**CAPN1 (Calpain-1 catalytic subunit) in Gallus gallus**

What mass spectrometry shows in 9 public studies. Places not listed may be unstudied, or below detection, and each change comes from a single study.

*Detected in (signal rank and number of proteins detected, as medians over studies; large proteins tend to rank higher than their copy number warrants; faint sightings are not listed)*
bursa of Fabricius (Gallus gallus with Reticuloendotheliosis virus): rank 440 of 5600 (1 study)
breast muscle: rank 530 of 1300 (1 study)
chondrogenic micromass culture: rank 1300 of 5900 (1 study)
midbrain: rank 1900 of 5800 (1 study)
DT40 cells: rank 1800 of 5100 (2 studies, 1200 to 2400)
brain: rank 2600 of 6300 (1 study)
liver: rank 2900 of 5300 (1 study)

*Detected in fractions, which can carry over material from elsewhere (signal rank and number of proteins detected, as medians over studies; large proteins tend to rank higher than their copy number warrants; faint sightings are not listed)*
DT40 cells, chromatin: rank 660 of 4200 (1 study)

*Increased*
day 15 vs day 1 of chondrogenic culture, in chondrogenic micromass cultures from chicken embryonic limb bud chondroprogenitor cells: 2.3x (n=3)
day 6 vs day 1 of chondrogenic culture, in chondrogenic micromass cultures from chicken embryonic limb bud chondroprogenitor cells: 1.8x (n=3)

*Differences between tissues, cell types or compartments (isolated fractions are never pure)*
migrasomes (trypsin) vs cell body, in Gallus gallus embryo cells: 1.5x lower (n=2)